## Schizosaccharomyces pombe Checkpoint signal transducer rad24 (rad24)

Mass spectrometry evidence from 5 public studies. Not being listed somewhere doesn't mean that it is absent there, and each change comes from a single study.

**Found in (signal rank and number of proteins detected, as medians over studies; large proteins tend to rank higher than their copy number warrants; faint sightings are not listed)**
cultured cells [no. 56 of 1800 (4 studies, 25 to 88)]

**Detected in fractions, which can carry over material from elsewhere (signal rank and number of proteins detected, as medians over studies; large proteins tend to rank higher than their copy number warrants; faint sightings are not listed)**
cultured cells, culture medium [no. 230 of 2800 (1 study)]

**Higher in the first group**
phosphate starvation for 12 h vs phosphate-replete medium [culture medium of Schizosaccharomyces pombe cells grown in defined synthetic medium for 12 h]: 2.9× (n=3)